== OsJ_06342, mRNA decay factor PAT1 domain-containing protein in Oryza sativa ==

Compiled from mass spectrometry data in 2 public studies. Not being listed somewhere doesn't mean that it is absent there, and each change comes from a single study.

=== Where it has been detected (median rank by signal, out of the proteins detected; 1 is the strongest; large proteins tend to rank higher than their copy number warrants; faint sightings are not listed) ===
seed: rank 2800 of 6000 (1 study)
leaf: rank 4700 of 7700 (2 studies, 4100 to 5200)

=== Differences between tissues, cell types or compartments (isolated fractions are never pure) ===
seed vs leaf, in Oryza sativa: 1.6× higher (n=3)